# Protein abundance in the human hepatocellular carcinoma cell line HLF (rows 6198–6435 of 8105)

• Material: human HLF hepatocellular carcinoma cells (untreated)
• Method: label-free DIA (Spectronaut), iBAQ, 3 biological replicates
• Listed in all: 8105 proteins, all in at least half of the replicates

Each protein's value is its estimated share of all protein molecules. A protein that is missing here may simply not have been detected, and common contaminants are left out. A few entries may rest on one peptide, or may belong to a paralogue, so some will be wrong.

| gene | accession | description | share (ppm) | found in |
| --- | --- | --- | --- | --- |
| SPG7 | Q9UQ90 | Mitochondrial inner membrane m-AAA protease component paraplegin | 1.8 | 3/3 |
| SLC33A1 | O00400 | Acetyl-coenzyme A transporter 1 | 1.8 | 3/3 |
| SPEN | Q96T58 | Msx2-interacting protein | 1.8 | 3/3 |
| UBASH3A | P57075 | Ubiquitin-associated and SH3 domain-containing protein A | 1.8 | 3/3 |
| KLHL9 | Q9P2J3 | Kelch-like protein 9 | 1.8 | 3/3 |
| NATD1 | Q8N6N6 | Protein NATD1 | 1.8 | 2/3 |
| UIMC1 | Q96RL1 | BRCA1-A complex subunit RAP80 | 1.8 | 3/3 |
| SYVN1 | Q86TM6 | E3 ubiquitin-protein ligase synoviolin | 1.8 | 3/3 |
| FPGS | Q05932 | Folylpolyglutamate synthase, mitochondrial | 1.8 | 3/3 |
| MPV17 | P39210 | Mitochondrial inner membrane protein Mpv17 | 1.8 | 3/3 |
| NOL3 | O60936 | Nucleolar protein 3 | 1.8 | 3/3 |
| STK35 | Q8TDR2 | Serine/threonine-protein kinase 35 | 1.8 | 3/3 |
| GRIA3 | P42263 | Glutamate receptor 3 | 1.8 | 3/3 |
| SIRT6 | Q8N6T7 | NAD-dependent protein deacylase sirtuin-6 | 1.8 | 3/3 |
| CIR1 | Q86X95 | Corepressor interacting with RBPJ 1 | 1.8 | 3/3 |
| DHRS11 | Q6UWP2 | Dehydrogenase/reductase SDR family member 11 | 1.8 | 3/3 |
| NLRX1 | Q86UT6 | NLR family member X1 | 1.8 | 3/3 |
| TDG | Q13569 | G/T mismatch-specific thymine DNA glycosylase | 1.8 | 3/3 |
| ZNF609 | O15014 | Zinc finger protein 609 | 1.8 | 3/3 |
| SASS6 | Q6UVJ0 | Spindle assembly abnormal protein 6 homolog | 1.8 | 3/3 |
| SELENOF | O60613 | Selenoprotein F | 1.8 | 3/3 |
| TEFM | Q96QE5 | Transcription elongation factor, mitochondrial | 1.8 | 3/3 |
| SIKE1 | Q9BRV8 | Suppressor of IKBKE 1 | 1.8 | 3/3 |
| ARHGEF11 | O15085 | Rho guanine nucleotide exchange factor 11 | 1.8 | 3/3 |
| STXBP2 | Q15833 | Syntaxin-binding protein 2 | 1.8 | 2/3 |
| CLK3 | P49761 | Dual specificity protein kinase CLK3 | 1.8 | 3/3 |
| TRMT10A | Q8TBZ6 | tRNA methyltransferase 10 homolog A | 1.8 | 3/3 |
| ITFG1 | Q8TB96 | T-cell immunomodulatory protein | 1.8 | 3/3 |
| APOBEC3B | Q9UH17 | DNA dC->dU-editing enzyme APOBEC-3B | 1.8 | 3/3 |
| LDOC1 | O95751 | Protein LDOC1 | 1.8 | 3/3 |
| TK2 | O00142 | Thymidine kinase 2, mitochondrial | 1.8 | 2/3 |
| MED23 | Q9ULK4 | Mediator of RNA polymerase II transcription subunit 23 | 1.8 | 3/3 |
| KIF20B | Q96Q89 | Kinesin-like protein KIF20B | 1.8 | 3/3 |
| EP300 | Q09472 | Histone acetyltransferase p300 | 1.8 | 3/3 |
| ZSWIM8 | A7E2V4 | Zinc finger SWIM domain-containing protein 8 | 1.8 | 3/3 |
| TMEM177 | Q53S58 | Transmembrane protein 177 | 1.8 | 3/3 |
| ZNF318 | Q5VUA4 | Zinc finger protein 318 | 1.8 | 3/3 |
| ZNF451 | Q9Y4E5 | E3 SUMO-protein ligase ZNF451 | 1.8 | 3/3 |
| ARID4B | Q4LE39 | AT-rich interactive domain-containing protein 4B | 1.8 | 3/3 |
| HLCS | P50747 | Biotin--protein ligase | 1.8 | 3/3 |
| SPINT2 | O43291 | Kunitz-type protease inhibitor 2 | 1.8 | 2/3 |
| DTWD1 | Q8N5C7 | tRNA-uridine aminocarboxypropyltransferase 1 | 1.8 | 3/3 |
| RBKS | Q9H477 | Ribokinase | 1.8 | 3/3 |
| ATM | Q13315 | Serine-protein kinase ATM | 1.8 | 3/3 |
| GDPGP1 | Q6ZNW5 | GDP-D-glucose phosphorylase 1 | 1.8 | 3/3 |
| CCM2 | Q9BSQ5 | Cerebral cavernous malformations 2 protein | 1.8 | 3/3 |
| UGT8 | Q16880 | 2-hydroxyacylsphingosine 1-beta-galactosyltransferase | 1.8 | 3/3 |
| CENPC | Q03188 | Centromere protein C | 1.8 | 3/3 |
| ZDHHC13 | Q8IUH4 | Palmitoyltransferase ZDHHC13 | 1.8 | 3/3 |
| KLHL18 | O94889 | Kelch-like protein 18 | 1.8 | 3/3 |
| PLEK2 | Q9NYT0 | Pleckstrin-2 | 1.8 | 3/3 |
| TMEM184C | Q9NVA4 | Transmembrane protein 184C | 1.8 | 3/3 |
| MSRB2 | Q9Y3D2 | Methionine-R-sulfoxide reductase B2, mitochondrial | 1.7 | 3/3 |
| SLC37A4 | O43826 | Glucose-6-phosphate exchanger SLC37A4 | 1.7 | 3/3 |
| SMURF1 | Q9HCE7 | E3 ubiquitin-protein ligase SMURF1 | 1.7 | 3/3 |
| CDAN1 | Q8IWY9 | Codanin-1 | 1.7 | 3/3 |
| ITGB3 | P05106 | Integrin beta-3 | 1.7 | 3/3 |
| DIAPH2 | O60879 | Protein diaphanous homolog 2 | 1.7 | 3/3 |
| ACSS3 | Q9H6R3 | Acyl-CoA synthetase short-chain family member 3, mitochondrial | 1.7 | 3/3 |
| TRO | Q12816 | Trophinin | 1.7 | 3/3 |
| SLC30A6 | Q6NXT4 | Zinc transporter 6 | 1.7 | 3/3 |
| TMT1A | Q9H8H3 | Thiol S-methyltransferase TMT1A | 1.7 | 3/3 |
| SNAPC5 | O75971 | snRNA-activating protein complex subunit 5 | 1.7 | 3/3 |
| MRM2 | Q9UI43 | rRNA methyltransferase 2, mitochondrial | 1.7 | 2/3 |
| FKBP1B | P68106 | Peptidyl-prolyl cis-trans isomerase FKBP1B | 1.7 | 2/3 |
| TMEM169 | Q96HH4 | Transmembrane protein 169 | 1.7 | 3/3 |
| TGFBRAP1 | Q8WUH2 | Transforming growth factor-beta receptor-associated protein 1 | 1.7 | 3/3 |
| TMEM68 | Q96MH6 | DGAT1/2-independent enzyme synthesizing storage lipids | 1.7 | 3/3 |
| FHIP1B | Q8N612 | FHF complex subunit HOOK-interacting protein 1B | 1.7 | 3/3 |
| TCF20 | Q9UGU0 | Transcription factor 20 | 1.7 | 3/3 |
| SMG6 | Q86US8 | Telomerase-binding protein EST1A | 1.7 | 3/3 |
| ORAI1 | Q96D31 | Calcium release-activated calcium channel protein 1 | 1.7 | 3/3 |
| BIRC2 | Q13490 | Baculoviral IAP repeat-containing protein 2 | 1.7 | 3/3 |
| ODC1 | P11926 | Ornithine decarboxylase | 1.7 | 3/3 |
| RANBP6 | O60518 | Ran-binding protein 6 | 1.7 | 3/3 |
| ACYP2 | P14621 | Acylphosphatase-2 | 1.7 | 3/3 |
| MBTPS2 | O43462 | Membrane-bound transcription factor site-2 protease | 1.7 | 3/3 |
| CTNNAL1 | Q9UBT7 | Alpha-catulin | 1.7 | 3/3 |
| ANKRD27 | Q96NW4 | Ankyrin repeat domain-containing protein 27 | 1.7 | 3/3 |
| CEP76 | Q8TAP6 | Centrosomal protein of 76 kDa | 1.7 | 3/3 |
| NISCH | Q9Y2I1 | Nischarin | 1.7 | 3/3 |
| KCTD14 | Q9BQ13 | BTB/POZ domain-containing protein KCTD14 | 1.7 | 2/3 |
| B4GALT5 | O43286 | Beta-1,4-galactosyltransferase 5 | 1.7 | 3/3 |
| NUBPL | Q8TB37 | Iron-sulfur cluster transfer protein NUBPL | 1.7 | 3/3 |
| NEIL3 | Q8TAT5 | Endonuclease 8-like 3 | 1.7 | 3/3 |
| APEX2 | Q9UBZ4 | DNA-(apurinic or apyrimidinic site) endonuclease 2 | 1.7 | 3/3 |
| RSBN1 | Q5VWQ0 | Lysine-specific demethylase 9 | 1.7 | 3/3 |
| TAPBPL | Q9BX59 | Tapasin-related protein | 1.7 | 3/3 |
| RNF115 | Q9Y4L5 | E3 ubiquitin-protein ligase RNF115 | 1.7 | 3/3 |
| ALKBH1 | Q13686 | Nucleic acid dioxygenase ALKBH1 | 1.7 | 3/3 |
| CCND1 | P24385 | G1/S-specific cyclin-D1 | 1.7 | 3/3 |
| TNIK | Q9UKE5 | TRAF2 and NCK-interacting protein kinase | 1.7 | 3/3 |
| NHLRC3 | Q5JS37 | NHL repeat-containing protein 3 | 1.7 | 3/3 |
| ZFYVE27 | Q5T4F4 | Protrudin | 1.7 | 3/3 |
| ATF2 | P15336 | Cyclic AMP-dependent transcription factor ATF-2 | 1.7 | 3/3 |
| ENPP1 | P22413 | Ectonucleotide pyrophosphatase/phosphodiesterase family member 1 | 1.7 | 3/3 |
| HOMER1 | Q86YM7 | Homer protein homolog 1 | 1.7 | 2/3 |
| UBXN8 | O00124 | UBX domain-containing protein 8 | 1.7 | 3/3 |
| GBP2 | P32456 | Guanylate-binding protein 2 | 1.7 | 3/3 |
| FBXL6 | Q8N531 | F-box/LRR-repeat protein 6 | 1.7 | 3/3 |
| ZFTRAF1 | P0DTL6 | Zinc finger TRAF-type-containing protein 1 | 1.7 | 3/3 |
| TAMM41 | Q96BW9 | Phosphatidate cytidylyltransferase, mitochondrial | 1.7 | 3/3 |
| CD40 | P25942 | Tumor necrosis factor receptor superfamily member 5 | 1.7 | 3/3 |
| ARHGEF10 | O15013 | Rho guanine nucleotide exchange factor 10 | 1.7 | 3/3 |
| KRIT1 | O00522 | Krev interaction trapped protein 1 | 1.7 | 3/3 |
| KIAA1671 | Q9BY89 | Uncharacterized protein KIAA1671 | 1.7 | 3/3 |
| EMSY | Q7Z589 | BRCA2-interacting transcriptional repressor EMSY | 1.7 | 3/3 |
| PHF10 | Q8WUB8 | PHD finger protein 10 | 1.7 | 3/3 |
| NSD3 | Q9BZ95 | Histone-lysine N-methyltransferase NSD3 | 1.7 | 3/3 |
| WNT5A | P41221 | Protein Wnt-5a | 1.7 | 3/3 |
| PPP2R2D | Q66LE6 | Serine/threonine-protein phosphatase 2A 55 kDa regulatory subunit B delta isoform | 1.7 | 3/3 |
| CD320 | Q9NPF0 | CD320 antigen | 1.6 | 2/3 |
| KHDC4 | Q7Z7F0 | KH homology domain-containing protein 4 | 1.6 | 3/3 |
| TRIM4 | Q9C037 | E3 ubiquitin-protein ligase TRIM4 | 1.6 | 3/3 |
| HMG20B | Q9P0W2 | SWI/SNF-related matrix-associated actin-dependent regulator of chromatin subfamily E member 1-related | 1.6 | 3/3 |
| SENP2 | Q9HC62 | Sentrin-specific protease 2 | 1.6 | 3/3 |
| FAM193A | P78312 | Protein FAM193A | 1.6 | 3/3 |
| ATP13A3 | Q9H7F0 | Polyamine-transporting ATPase 13A3 | 1.6 | 3/3 |
| COQ8A | Q8NI60 | Atypical kinase COQ8A, mitochondrial | 1.6 | 3/3 |
| PAPOLG | Q9BWT3 | Poly(A) polymerase gamma | 1.6 | 3/3 |
| USF1 | P22415 | Upstream stimulatory factor 1 | 1.6 | 3/3 |
| FAM234A | Q9H0X4 | Protein FAM234A | 1.6 | 3/3 |
| NUDT22 | Q9BRQ3 | Uridine diphosphate glucose pyrophosphatase NUDT22 | 1.6 | 3/3 |
| GLI2 | P10070 | Zinc finger protein GLI2 | 1.6 | 3/3 |
| MMAA | Q8IVH4 | Methylmalonic aciduria type A protein, mitochondrial | 1.6 | 3/3 |
| ASB6 | Q9NWX5 | Ankyrin repeat and SOCS box protein 6 | 1.6 | 3/3 |
| KLHL42 | Q9P2K6 | Kelch-like protein 42 | 1.6 | 3/3 |
| MANEA | Q5SRI9 | Glycoprotein endo-alpha-1,2-mannosidase | 1.6 | 3/3 |
| RBM47 | A0AV96 | RNA-binding protein 47 | 1.6 | 3/3 |
| DUS1L | Q6P1R4 | tRNA-dihydrouridine(16/17) synthase [NAD(P)(+)]-like | 1.6 | 3/3 |
| KIRREL3-AS3 | Q8N7Y1 | Putative uncharacterized protein KIRREL3-AS3 | 1.6 | 3/3 |
| MPV17L2 | Q567V2 | Mpv17-like protein 2 | 1.6 | 2/3 |
| SORL1 | Q92673 | Sortilin-related receptor | 1.6 | 3/3 |
| ZC3H8 | Q8N5P1 | Zinc finger CCCH domain-containing protein 8 | 1.6 | 3/3 |
| NUDT8 | Q8WV74 | Mitochondrial coenzyme A diphosphatase NUDT8 | 1.6 | 3/3 |
| BARD1 | Q99728 | BRCA1-associated RING domain protein 1 | 1.6 | 3/3 |
| TMEM120A | Q9BXJ8 | Transmembrane protein 120A | 1.6 | 3/3 |
| GTPBP3 | Q969Y2 | 5-taurinomethyluridine-[tRNA] synthase subunit GTPB3, mitochondrial | 1.6 | 3/3 |
| XPO6 | Q96QU8 | Exportin-6 | 1.6 | 3/3 |
| SLCO4C1 | Q6ZQN7 | Solute carrier organic anion transporter family member 4C1 | 1.6 | 2/3 |
| SIK2 | Q9H0K1 | Serine/threonine-protein kinase SIK2 | 1.6 | 3/3 |
| CCDC174 | Q6PII3 | Coiled-coil domain-containing protein 174 | 1.6 | 3/3 |
| CEP78 | Q5JTW2 | Centrosomal protein of 78 kDa | 1.6 | 3/3 |
| UBE2J2 | Q8N2K1 | Ubiquitin-conjugating enzyme E2 J2 | 1.6 | 3/3 |
| TMEM9B | Q9NQ34 | Transmembrane protein 9B | 1.6 | 2/3 |
| NOCT | Q9UK39 | Nocturnin | 1.6 | 3/3 |
| SAMD4A | Q9UPU9 | Protein Smaug homolog 1 | 1.6 | 3/3 |
| STXBP5 | Q5T5C0 | Syntaxin-binding protein 5 | 1.6 | 3/3 |
| MTNAP1 | Q9BSJ5 | Mitochondrial nucleoid-associated protein 1 | 1.6 | 3/3 |
| UBR1 | Q8IWV7 | E3 ubiquitin-protein ligase UBR1 | 1.6 | 3/3 |
| ITGB4 | P16144 | Integrin beta-4 | 1.6 | 3/3 |
| CMTM3 | Q96MX0 | CKLF-like MARVEL transmembrane domain-containing protein 3 | 1.6 | 3/3 |
| ATG10 | Q9H0Y0 | Ubiquitin-like-conjugating enzyme ATG10 | 1.6 | 3/3 |
| INPP4B | O15327 | Inositol polyphosphate 4-phosphatase type II | 1.6 | 3/3 |
| EFCAB14 | O75071 | EF-hand calcium-binding domain-containing protein 14 | 1.6 | 3/3 |
| PAGR1 | Q9BTK6 | PAXIP1-associated glutamate-rich protein 1 | 1.6 | 3/3 |
| MEIS1 | O00470 | Homeobox protein Meis1 | 1.6 | 3/3 |
| TAF3 | Q5VWG9 | Transcription initiation factor TFIID subunit 3 | 1.6 | 3/3 |
| POP5 | Q969H6 | Ribonuclease P/MRP protein subunit POP5 | 1.6 | 3/3 |
| ARRDC1 | Q8N5I2 | Arrestin domain-containing protein 1 | 1.6 | 3/3 |
| ZNF768 | Q9H5H4 | Zinc finger protein 768 | 1.6 | 3/3 |
| COX16 | Q9P0S2 | Cytochrome c oxidase assembly protein COX16 homolog, mitochondrial | 1.6 | 3/3 |
| ETNK1 | Q9HBU6 | Ethanolamine kinase 1 | 1.6 | 3/3 |
| IFT140 | Q96RY7 | Intraflagellar transport protein 140 homolog | 1.6 | 3/3 |
| BRCA1 | P38398 | Breast cancer type 1 susceptibility protein | 1.6 | 3/3 |
| MTMR10 | Q9NXD2 | Myotubularin-related protein 10 | 1.5 | 3/3 |
| SENP1 | Q9P0U3 | Sentrin-specific protease 1 | 1.5 | 3/3 |
| OTUB2 | Q96DC9 | Ubiquitin thioesterase OTUB2 | 1.5 | 3/3 |
| FRS2 | Q8WU20 | Fibroblast growth factor receptor substrate 2 | 1.5 | 3/3 |
| PBLD | P30039 | Phenazine biosynthesis-like domain-containing protein | 1.5 | 3/3 |
| GJC1 | P36383 | Gap junction gamma-1 protein | 1.5 | 3/3 |
| WRAP73 | Q9P2S5 | WD repeat-containing protein WRAP73 | 1.5 | 3/3 |
| MARCKSL1 | P49006 | MARCKS-related protein | 1.5 | 3/3 |
| GRK6 | P43250 | G protein-coupled receptor kinase 6 | 1.5 | 3/3 |
| SLC25A30 | Q5SVS4 | Kidney mitochondrial carrier protein 1 | 1.5 | 3/3 |
| ACSF3 | Q4G176 | Malonate--CoA ligase ACSF3, mitochondrial | 1.5 | 3/3 |
| BCL2L12 | Q9HB09 | Bcl-2-like protein 12 | 1.5 | 3/3 |
| ANPEP | P15144 | Aminopeptidase N | 1.5 | 3/3 |
| SLC15A4 | Q8N697 | Solute carrier family 15 member 4 | 1.5 | 3/3 |
| ARSK | Q6UWY0 | Arylsulfatase K | 1.5 | 3/3 |
| RSAD1 | Q9HA92 | Radical S-adenosyl methionine domain-containing protein 1, mitochondrial | 1.5 | 3/3 |
| ACOT11 | Q8WXI4 | Acyl-coenzyme A thioesterase 11 | 1.5 | 3/3 |
| N4BP2 | Q86UW6 | NEDD4-binding protein 2 | 1.5 | 3/3 |
| B4GALT4 | O60513 | Beta-1,4-galactosyltransferase 4 | 1.5 | 3/3 |
| POLG2 | Q9UHN1 | DNA polymerase subunit gamma-2 | 1.5 | 3/3 |
| ZNF687 | Q8N1G0 | Zinc finger protein 687 | 1.5 | 3/3 |
| ITFG2 | Q969R8 | KICSTOR complex protein ITFG2 | 1.5 | 3/3 |
| HMGN5 | P82970 | High mobility group nucleosome-binding domain-containing protein 5 | 1.5 | 3/3 |
| PPP1R12B | O60237 | Protein phosphatase 1 regulatory subunit 12B | 1.5 | 3/3 |
| SLC17A5 | Q9NRA2 | Sialin | 1.5 | 3/3 |
| DNAL1 | Q4LDG9 | Dynein axonemal light chain 1 | 1.5 | 3/3 |
| TSPYL2 | Q9H2G4 | Testis-specific Y-encoded-like protein 2 | 1.5 | 3/3 |
| NPAT | Q14207 | Protein NPAT | 1.5 | 3/3 |
| CBX2 | Q14781 | Chromobox protein homolog 2 | 1.5 | 3/3 |
| LIG4 | P49917 | DNA ligase 4 | 1.5 | 3/3 |
| LCK | P06239 | Tyrosine-protein kinase Lck | 1.5 | 3/3 |
| JMJD4 | Q9H9V9 | 2-oxoglutarate and iron-dependent oxygenase JMJD4 | 1.5 | 3/3 |
| GAB1 | Q13480 | GRB2-associated-binding protein 1 | 1.5 | 3/3 |
| TSPAN4 | O14817 | Tetraspanin-4 | 1.5 | 2/3 |
| POLR3H | Q9Y535 | DNA-directed RNA polymerase III subunit RPC8 | 1.5 | 3/3 |
| USF2 | Q15853 | Upstream stimulatory factor 2 | 1.5 | 3/3 |
| FMO5 | P49326 | Flavin-containing monooxygenase 5 | 1.5 | 3/3 |
| RNF149 | Q8NC42 | E3 ubiquitin-protein ligase RNF149 | 1.5 | 3/3 |
| SHANK2 | Q9UPX8 | SH3 and multiple ankyrin repeat domains protein 2 | 1.5 | 3/3 |
| POLE2 | P56282 | DNA polymerase epsilon subunit 2 | 1.5 | 3/3 |
| SDC2 | P34741 | Syndecan-2 | 1.5 | 3/3 |
| IFT122 | Q9HBG6 | Intraflagellar transport protein 122 homolog | 1.5 | 3/3 |
| POLR2M | P0CAP2 | DNA-directed RNA polymerase II subunit GRINL1A | 1.5 | 3/3 |
| LRP10 | Q7Z4F1 | Low-density lipoprotein receptor-related protein 10 | 1.5 | 3/3 |
| PNKD | Q8N490 | Probable thioesterase PNKD | 1.5 | 2/3 |
| FBXO42 | Q6P3S6 | F-box only protein 42 | 1.5 | 3/3 |
| GALNT4 | Q8N4A0 | Polypeptide N-acetylgalactosaminyltransferase 4 | 1.5 | 3/3 |
| ESPL1 | Q14674 | Separin | 1.5 | 3/3 |
| BRMS1L | Q5PSV4 | Breast cancer metastasis-suppressor 1-like protein | 1.5 | 3/3 |
| FBXO5 | Q9UKT4 | F-box only protein 5 | 1.5 | 3/3 |
| ACP6 | Q9NPH0 | Lysophosphatidic acid phosphatase type 6 | 1.5 | 3/3 |
| SEPSECS | Q9HD40 | O-phosphoseryl-tRNA(Sec) selenium transferase | 1.5 | 3/3 |
| UBE2E2 | Q96LR5 | Ubiquitin-conjugating enzyme E2 E2 | 1.5 | 3/3 |
| FAM98C | Q17RN3 | Protein FAM98C | 1.5 | 3/3 |
| SELENON | Q9NZV5 | Selenoprotein N | 1.5 | 3/3 |
| B3GLCT | Q6Y288 | Beta-1,3-glucosyltransferase | 1.5 | 3/3 |
| BRD9 | Q9H8M2 | Bromodomain-containing protein 9 | 1.5 | 3/3 |
| BDH2 | Q9BUT1 | Dehydrogenase/reductase SDR family member 6 | 1.5 | 3/3 |
| SH2B1 | Q9NRF2 | SH2B adapter protein 1 | 1.5 | 3/3 |
| PYROXD1 | Q8WU10 | Pyridine nucleotide-disulfide oxidoreductase domain-containing protein 1 | 1.5 | 3/3 |
| TMOD2 | Q9NZR1 | Tropomodulin-2 | 1.5 | 3/3 |
| EDRF1 | Q3B7T1 | Erythroid differentiation-related factor 1 | 1.5 | 3/3 |
| PYGM | P11217 | Glycogen phosphorylase, muscle form | 1.5 | 3/3 |
| KLHL12 | Q53G59 | Kelch-like protein 12 | 1.5 | 3/3 |
| ERCC5 | P28715 | DNA excision repair protein ERCC-5 | 1.5 | 3/3 |
| SLC16A7 | O60669 | Monocarboxylate transporter 2 | 1.5 | 3/3 |
| TBC1D2 | Q9BYX2 | TBC1 domain family member 2A | 1.5 | 3/3 |
| SP110 | Q9HB58 | Sp110 nuclear body protein | 1.5 | 3/3 |
| CEP192 | Q8TEP8 | Centrosomal protein of 192 kDa | 1.5 | 3/3 |
| GABPB1 | Q06547 | GA-binding protein subunit beta-1 | 1.5 | 3/3 |
| CHD7 | Q9P2D1 | Chromodomain-helicase-DNA-binding protein 7 | 1.5 | 3/3 |
| RUSC1 | Q9BVN2 | AP-4 complex accessory subunit RUSC1 | 1.5 | 3/3 |
| ZHX3 | Q9H4I2 | Zinc fingers and homeoboxes protein 3 | 1.5 | 3/3 |